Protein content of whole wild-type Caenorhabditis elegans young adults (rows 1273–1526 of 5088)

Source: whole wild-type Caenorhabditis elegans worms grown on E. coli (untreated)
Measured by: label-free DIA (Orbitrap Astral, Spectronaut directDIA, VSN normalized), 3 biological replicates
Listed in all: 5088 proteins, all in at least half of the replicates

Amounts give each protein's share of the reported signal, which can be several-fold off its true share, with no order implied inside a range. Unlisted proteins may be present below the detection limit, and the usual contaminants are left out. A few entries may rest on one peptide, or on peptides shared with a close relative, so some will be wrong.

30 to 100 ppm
2O16 (2O16) [G5EC67]; acn-1 (Inactive angiotensin-converting enzyme-related protein) [Q18581]; acs-14 (4-coumarate--CoA ligase) [Q19339]; adah-1 (adenosine deaminase) [H2KYI5]; akap-1 (KH domain-containing protein akap-1) [Q09285]; allo-1 (Allophagy receptor allo-1) [Q9U389]; aos-1 (SUMO-activating enzyme subunit aos-1) [Q17820]; aprt-1 (Adenine phosphoribosyltransferase) [P91455]; asp-3 (Aspartic protease 3) [P55956]; atic-1 (Bifunctional purine biosynthesis protein ATIC) [Q95QQ4]; bicd-1 (Protein bicaudal D homolog) [V6CJ04]; C01A2.4 (Charged multivesicular body protein 2b) [O02208]; C01B10.3 (Endonuclease/exonuclease/phosphatase family protein) [Q17543]; C01G6.3 (Lipoprotein) [Q17572]; C07G1.6 (Histone deacetylase HDT1) [Q17798]; C15H9.9 (Protein sleepless) [Q18032]; C16C10.4 (Probable histone deacetylase complex subunit SAP18) [Q09250]; C33F10.14 (Oxidoreductase HTATIP2) [Q5DX36]; C45G9.5 (Uncharacterized protein C45G9.5) [Q09278]; C46G7.2 (Uncharacterized protein) [O02141]; C47B2.2 (Uracil phosphoribosyltransferase homolog) [Q9U3L5]; C49H3.3 (UPF0642 protein YBL028C) [Q9GYQ6]; cah-3 (Putative carbonic anhydrase 3) [Q27504]; cbs-1 (Cystathionine beta-synthase cbs-1) [G5EFH8]; ccg-1 (Conserved Cysteine/Glycine domain protein) [Q9NA39]; cchl-1 (Probable holocytochrome-c-type synthase) [P53703]; cdap-2 (SH3 domain-containing protein) [Q6A573]; cdc-5l (Cell division cycle 5-like protein) [G5EFC4]; cdkr-3 (CDK5RAP3 protein homolog) [Q9U2Y2].
cee-1 (Conserved Edge Expressed protein) [Q19824]; CELE_D1022.4 (Dienelactone hydrolase domain-containing protein) [Q18926]; CELE_F07E5.5 (CCHC-type domain-containing protein) [P91223]; CELE_F18A1.7 (Chondroitin proteoglycan 4 domain-containing protein) [Q19536]; CELE_F23D12.11 (GLOBIN domain-containing protein) [C6KRL2]; CELE_F30H5.3 (BPTI/Kunitz inhibitor domain-containing protein) [Q09983]; CELE_F32D8.12 (D-lactate dehydrogenase (cytochrome)) [Q8I4K2]; CELE_F39H12.3 (RIIa domain-containing protein) [Q20199]; CELE_F41H10.3 (RNA-directed RNA polymerase) [V6CLL5]; CELE_F44E5.4 (Heat shock protein 70) [G5ECU5]; CELE_F49C12.9 (UBA domain-containing protein) [P90879]; CELE_F54F7.3 (DUF19 domain-containing protein) [Q20790]; CELE_F56C9.6 (ZM domain-containing protein) [H2KY89]; CELE_F56D3.1 (Apple domain-containing protein) [Q20877]; CELE_H05C05.1 (RRM domain-containing protein) [H2L0A8]; CELE_K07C5.2 (NADP-dependent oxidoreductase domain-containing protein) [Q21274]; CELE_M106.3 (Prostaglandin reductase 2) [Q0G840]; CELE_M142.5 (AD domain-containing protein) [A0A486WUL5]; CELE_M57.2 (Geranylgeranyl transferase type-2 subunit alpha) [Q9TYY0]; CELE_R06C1.4 (RRM domain-containing protein) [O62337]; CELE_R09F10.5 (Neuronal small secreted protein) [Q23028]; CELE_R09H10.5 (EGF-like domain-containing protein) [Q21884]; CELE_R148.5 (PID domain-containing protein) [H2KZA6]; CELE_T01D3.6 (IgGFc-binding protein-like) [G5EDT4]; CELE_T27E9.2 (Cytochrome b-c1 complex subunit 6) [O45864]; CELE_Y25C1A.13 (Delta(3,5)-Delta(2,4)-dienoyl-CoA isomerase, mitochondrial) [Q9TYL2]; CELE_Y47G6A.21 (DeHydrogenases, Short chain) [Q9BL81]; CELE_Y75B8A.7 (U3 small nucleolar ribonucleoprotein protein MPP10) [Q9XW58]; CELE_ZK1055.7 (Protein F37C4.5) [O76449].
cest-25 (Carboxylesterase type B domain-containing protein) [Q9BL43]; clec-209 (C-type lectin domain-containing protein) [G5EBG4]; col-160 (Nematode cuticle collagen N-terminal domain-containing protein) [Q20921]; col-184 (Nematode cuticle collagen N-terminal domain-containing protein) [Q19470]; coq-3 (Ubiquinone biosynthesis O-methyltransferase, mitochondrial) [O18235]; cox-5b (COX5B-domain-containing protein) [P90849]; cox-7c (Cytochrome c oxidase polypeptide VIIc) [O18687]; cpf-2 (RRM domain-containing protein) [O45577]; cpn-4 (Calponin-homology (CH) domain-containing protein) [O44727]; cps-6 (Endonuclease G, mitochondrial) [Q95NM6]; cpt-1 (Carnitine O-palmitoyltransferase) [Q9U2F2]; cth-2 (Putative cystathionine gamma-lyase 2) [P55216]; cuc-1 (Copper transport protein ATOX1) [G5EE41]; cyn-13 (Peptidyl-prolyl cis-trans isomerase E) [Q9U2S6]; dao-5 (Nucleolar protein dao-5) [Q9XVS4]; ddi-1 (Protein DDI1 homolog 1) [Q17569]; ddo-3 (D-aspartate oxidase 3) [O01739]; ddx-19 (RNA helicase) [Q22308]; dhc-1 (Dynein heavy chain, cytoplasmic) [Q19020]; dhod-1 (Dihydroorotate dehydrogenase (quinone), mitochondrial) [O01815]; dhp-2 (Dihydropyrimidinase 2) [Q18677]; dhs-12 (NAD(P)-binding protein) [G5EG13]; dlc-2 (Probable dynein light chain 2, cytoplasmic) [Q21557]; dnj-7 (J domain-containing protein) [P91189]; dpf-3 (Dipeptidyl Peptidase Four (IV) family) [H2KZK7]; dpff-1 (Zinc finger protein dpff-1) [Q09477]; drr-2 (Serine/arginine-rich splicing factor 2) [O45781]; ebp-1 (Microtubule End Binding Protein) [Q9GRZ1]; eif-3.E (Eukaryotic translation initiation factor 3 subunit E) [O61820].
emb-8 (NADPH--cytochrome P450 reductase) [Q09590]; emb-9 (Collagen alpha-1(IV) chain) [P17139]; emc-2 (ER membrane protein complex subunit 2) [O76630]; epn-1 (ENTH domain-containing protein) [Q9BI71]; erp-44.2 (Endoplasmic reticulum resident protein 44.2) [Q17688]; F44B9.8 (Probable replication factor C subunit 5) [P34429]; fbxa-65 (F-box domain-containing protein) [O45159]; fem-2 (Protein phosphatase fem-2) [P49594]; gale-1 (UDP-glucose 4-epimerase) [Q564Q1]; gfat-1 (glutamine--fructose-6-phosphate transaminase (isomerizing)) [Q19130]; glrx-21 (Glutaredoxin domain-containing protein) [Q9N4P2]; gmps-1 (Probable GMP synthase [glutamine-hydrolyzing]) [Q09580]; gpc-2 (G protein gamma domain-containing protein) [G5ECT6]; gpx-5 (Glutathione peroxidase) [Q93204]; gsnl-1 (Gelsolin-like protein 1) [Q21253]; gss-1 (Glutathione synthetase) [Q21549]; gst-28 (Glutathione S-Transferase) [Q9NAB2]; gst-39 (Glutathione S-Transferase) [Q9NAB0]; gut-2 (U6 snRNA-associated Sm-like protein LSm2) [P92022]; hcf-1 (Host cell factor homolog hcf-1) [G5EC23]; hgrs-1 (Hepatocyte growth factor-regulated tyrosine kinase substrate) [Q17796]; hil-5 (Histone H1.5) [O01833]; him-1 (Structural maintenance of chromosomes protein 1) [O01789]; his-24 (Histone 24) [P10771]; his-39 (Histone H2A/H2B/H3 domain-containing protein) [Q22979]; hrde-1 (Argonaute protein hrde-1) [Q09249]; hxk-3 (Phosphotransferase) [Q9N4A5]; ifa-3 (Intermediate filament protein ifa-3) [Q21065]; ifd-2 (Intermediate filament protein ifd-2) [Q19782].
ife-1 (Eukaryotic translation initiation factor 4E-1) [O45551]; immt-2 (MICOS complex subunit MIC60-2) [Q9XXN2]; imph-1 (K Homology domain-containing protein) [K8FE02]; inos-1 (inositol-3-phosphate synthase) [G5ED01]; irg-7 (Protein irg-7) [A0A131MBU3]; K07C11.7 (UPF0046 protein K07C11.7) [Q21268]; lbp-4 (Fatty acid-binding protein homolog 4) [Q23092]; let-418 (Protein let-418) [G5EBZ4]; let-60 (Ras protein let-60) [P22981]; let-630 (Small ribosomal subunit protein mS39) [Q9N584]; let-711 (CCR4-NOT transcription complex subunit let-711) [Q20937]; letm-1 (Mitochondrial proton/calcium exchanger protein) [Q9XVM0]; lgmn-1 (legumain) [G5EBF4]; lmd-3 (Oxidation resistance protein 1) [H2L003]; lpd-7 (Pescadillo homolog) [Q95Y89]; ltah-1.1 (Aminopeptidase ltah-1.1) [G5EFT4]; mag-1 (Protein mago nashi homolog) [P49029]; manf-1 (Mesencephalic astrocyte-derived neurotrophic factor homolog) [Q9N3B0]; mboa-7 (Membrane-bound acylglycerophosphatidylinositol O-acyltransferase mboa-7) [Q19468]; mca-3 (Calcium-transporting ATPase) [Q95XP5]; mct-6 (Major facilitator superfamily (MFS) profile domain-containing protein) [O17328]; mlc-7 (EF-hand domain-containing protein) [Q69Z12]; mpc-2 (Probable mitochondrial pyruvate carrier 2) [O01578]; mppb-1 (Mitochondrial-processing peptidase subunit beta) [Q23295]; mrpl-16 (Large ribosomal subunit protein uL16m) [Q22140]; mrpl-17 (Large ribosomal subunit protein bL17m) [Q9N3F3]; mrpl-24 (Large ribosomal subunit protein uL24m) [P91353]; mrpl-28 (Large ribosomal subunit protein bL28m) [O76606]; mrpl-38 (Large ribosomal subunit protein mL38) [Q9BL86].
mrpl-49 (Large ribosomal subunit protein mL49) [Q21939]; mrps-10 (Small ribosomal subunit protein uS10m) [Q9XWV5]; mrps-18C (Large ribosomal subunit protein uL3m) [P49404]; mrps-27 (Ig-like domain-containing protein) [G5ECC9]; mrps-31 (Small ribosomal subunit protein mS31) [Q09261]; mrps-7 (Small ribosomal subunit protein uS7m) [Q95Q11]; mtm-10 (Myotubularin phosphatase domain-containing protein) [V6CJW9]; nadk-1 (NAD(+) kinase) [Q9N4A9]; nck-1 (NCK (Non-Catalytic region of tyrosine Kinase) adaptor protein family) [Q95PX0]; nkat-3 (kynurenine--oxoglutarate transaminase) [Q8MP09]; nkb-3 (Probable sodium/potassium-transporting ATPase subunit beta-3) [Q9XUY5]; nono-1 (RRM domain-containing protein) [B3GWA1]; npp-12 (BIG2 domain-containing protein) [P91495]; npp-19 (Nucleoporin NUP35) [Q09601]; npp-25 (Transmembrane protein 33 homolog) [Q9XWV0]; npp-4 (Nucleoporin p58/p45) [Q9XWK3]; npp-8 (Nucleoporin_N domain-containing protein) [Q95Y15]; nsf-1 (Vesicle-fusing ATPase) [Q94392]; nuo-6 (NADH dehydrogenase [ubiquinone] 1 beta subcomplex subunit 4) [Q23098]; osm-11 (Notch ligand osm-11) [O45346]; pbs-2 (Proteasome subunit beta) [O62102]; pfd-2 (Prefoldin subunit 2) [Q9N5M2]; pfd-4 (Probable prefoldin subunit 4) [Q17435]; phf-10 (PHD finger protein 10) [Q2A950]; phf-5 (PHD finger-like domain-containing protein 5A) [G5EBY6]; pnc-1 (nicotinamidase) [Q9N426]; pqn-53 (Prion-like-(Q/N-rich)-domain-bearing protein) [Q21793]; prp-21 (Pre-RNA processing 21) [G5ECL3]; prp-9 (Matrin-type domain-containing protein) [Q22469].
psmd-9 (Probable 26S proteasome non-ATPase regulatory subunit 9) [Q10920]; pyk-2 (Pyruvate kinase) [Q23539]; pyr-1 (Multifunctional protein pyr-1) [Q18990]; qdpr-1 (Dihydropteridine reductase) [Q9XVJ3]; R05G6.4 (Nitric oxide synthase-interacting protein homolog) [Q21755]; R09H10.3 (Probable 5-hydroxyisourate hydrolase R09H10.3) [Q21882]; rab-18 (Ras-related protein Rab-18) [Q8MXS1]; rbm-22 (Pre-mRNA-splicing factor RBM22) [Q22412]; rbm-34 (RRM domain-containing protein) [Q95QL3]; rhi-1 (Probable rho GDP-dissociation inhibitor) [Q20496]; rml-3 (dTDP-4-dehydrorhamnose 3,5-epimerase) [Q17993]; rml-4 (NAD(P)-binding domain-containing protein) [Q17556]; rnp-3 (RRM domain-containing protein) [Q21323]; rnr-2 (Ribonucleoside-diphosphate reductase small chain) [P42170]; rpb-12 (DNA-directed RNA polymerases I, II, and III subunit RPABC4) [Q9U3I0]; rpb-8 (Probable DNA-directed RNA polymerases I, II, and III subunit RPABC3) [Q19826]; rpn-12 (26S proteasome non-ATPase regulatory subunit 8) [Q23449]; rpn-8 (MPN domain-containing protein) [O61792]; rps-27 (Small ribosomal subunit protein eS27) [Q9TXP0]; rps-29 (Small ribosomal subunit protein uS14) [P90983]; rsp-5 (Probable splicing factor, arginine/serine-rich 5) [Q10021]; rsp-8 (RRM domain-containing protein) [Q9XTZ2]; sec-31 (WD_REPEATS_REGION domain-containing protein) [G5EFY6]; semi-1 (Putative selenium-binding protein) [Q21950]; sly-1 (Sec1 family domain-containing protein 1) [Q20364]; sma-1 (Spectrin beta chain) [G5EFW3]; smap-1 (Arf-GAP domain-containing protein) [O18181]; snr-3 (Probable small nuclear ribonucleoprotein Sm D1) [Q10013]; snr-4 (Probable small nuclear ribonucleoprotein Sm D2) [Q18786].
snr-5 (Probable small nuclear ribonucleoprotein F) [P34659]; snrp-200 (U5 small nuclear ribonucleoprotein 200 kDa helicase) [Q9U2G0]; snx-1 (PX domain-containing protein) [Q9GYJ9]; spds-1 (PABS domain-containing protein) [B4E3X6]; spt-5 (Transcription elongation factor SPT5) [Q21338]; ssp-31 (Sperm-specific class P protein 31) [Q9XXL3]; stt-3 (Dolichyl-diphosphooligosaccharide--protein glycosyltransferase subunit stt-3) [P46975]; syf-1 (Pre-mRNA-splicing factor SYF1) [P91175]; syf-2 (Pre-mRNA-splicing factor syf-2) [Q09385]; T09A5.5 (Uncharacterized protein T09A5.5) [P45965]; T26C12.1 (2-hydroxyacyl-CoA lyase 2) [O61856]; tac-1 (Transforming acid coiled-coil-containing protein 1) [G5ECG0]; taco-1 (Transcriptional regulatory protein) [Q965T4]; tag-225 (Putative metalloproteinase inhibitor tag-225) [Q21265]; tag-267 (Major sperm protein) [Q23205]; tbcb-1 (Tubulin-specific chaperone B) [Q20728]; tebp-2 (Double-strand telomeric DNA-binding proteins 2) [Q22429]; tfg-1 (Protein tfg-1) [Q9U1W1]; tiar-2 (RRM domain-containing protein) [Q9U2F5]; tin-13 (Mitochondrial import inner membrane translocase subunit tim-13) [O45319]; tns-1 (Tensin homolog) [H2L045]; tofu-6 (Embryonic developmental protein tofu-6) [Q09293]; ttbk-8.2 (non-specific serine/threonine protein kinase) [Q18553]; ttr-6 (Transthyretin-like family protein) [O17345]; txdc-17 (Thioredoxin domain-containing protein 17) [Q9BL27]; txdc-9 (Thioredoxin domain-containing protein 9) [Q11183]; uaf-2 (Splicing factor U2AF 35 kDa subunit) [Q9U2U0]; uba-2 (SUMO-activating enzyme subunit uba-2) [Q9NAN1]; ubc-13 (Ubiquitin-conjugating enzyme E2 13) [Q95XX0].
ubc-7 (Probable ubiquitin-conjugating enzyme E2 7) [P34477]; ugt-21 (UDP-glucuronosyltransferase) [A0A061AKV1]; ugt-22 (UDP-glucuronosyltransferase) [Q9U3Q6]; umps-1 (Uridine 5'-monophosphate synthase) [G5EDZ2]; unc-112 (Protein unc-112) [Q18685]; unc-115 (Actin-binding lim zn-finger protein limatin involved in axon guidance) [Q95QM5]; unc-57 (Endophilin-A homolog) [B1V8A0]; unc-96 (CRE-UNC-96 protein) [H2KZR3]; utx-1 (JmjC domain-containing protein) [A0A131MBT2]; vps-13 (Vacuolar protein sorting-associated protein 13) [Q94010]; vps-29 (Vacuolar protein sorting-associated protein 29) [Q86D99]; vps-35 (Vacuolar protein sorting-associated protein 35) [Q21053]; vps-4 (Vesicle-fusing ATPase) [Q9BL83]; wago-4 (Argonaute protein wago-4) [O62275]; wah-1 (Pyr_redox_2 domain-containing protein) [Q9U229]; Y92H12BR.3 (Uncharacterized protein Y92H12BR.3) [Q9BPN8]; yars-1 (Tyrosine--tRNA ligase) [G5ED95]; zfr-1 (DZF domain-containing protein) [E9RKC7]; ZK1127.4 (Protein BCCIP homolog) [Q23402]; ZK512.4 (Signal recognition particle 9 kDa protein) [P34642]; ZK632.4 (Probable mannose-6-phosphate isomerase) [P34650]; zwl-1 (Protein zwilch homolog) [Q95XP9].